Title: PA2959 – Uncharacterized protein, Pseudomonas aeruginosa [Q9HZN9]

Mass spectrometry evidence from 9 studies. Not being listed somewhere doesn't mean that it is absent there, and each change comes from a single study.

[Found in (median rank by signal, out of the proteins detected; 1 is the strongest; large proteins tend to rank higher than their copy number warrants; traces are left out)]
- cultured cells | rank 1100 of 3100 (8 studies, middle half 850 to 1700)
- cultured cells (Pseudomonas aeruginosa with Pseudomonas phage phiKZ) | rank 1400 of 3000 (2 studies, 1000 to 1700)
- intracellular in epithelial cells (Pseudomonas aeruginosa with Homo sapiens) | rank 2000 of 4200 (1 study)

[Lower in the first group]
- carbenicillin (4 h) vs untreated 4 h control [Pseudomonas aeruginosa clinical isolate LESB58 grown in cation-adjusted Mueller-Hinton broth]: 1.6× (n=4)